GORASP1 (Uncharacterized protein), Gallus gallus

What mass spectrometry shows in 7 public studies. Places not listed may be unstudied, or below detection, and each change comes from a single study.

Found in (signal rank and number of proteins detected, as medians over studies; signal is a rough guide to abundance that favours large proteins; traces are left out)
- liver; no. 1800 of 5300 (1 study)
- chondrogenic micromass culture; no. 2700 of 5900 (1 study)
- midbrain; no. 2700 of 5800 (1 study)
- bursa of Fabricius (Gallus gallus with Reticuloendotheliosis virus); no. 2900 of 5600 (1 study)
- DT40 cells; no. 3300 of 6100 (1 study)
- brain; no. 3400 of 6300 (1 study)

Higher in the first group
- day 6 vs day 1 of chondrogenic culture, in chondrogenic micromass cultures from chicken embryonic limb bud chondroprogenitor cells: 1.5x (n=3)

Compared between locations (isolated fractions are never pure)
- migrasomes (collagen) vs cell body, in Gallus gallus embryo cells: 2x lower (n=3)
- migrasomes (trypsin) vs cell body, in Gallus gallus embryo cells: 2.3x lower (n=2)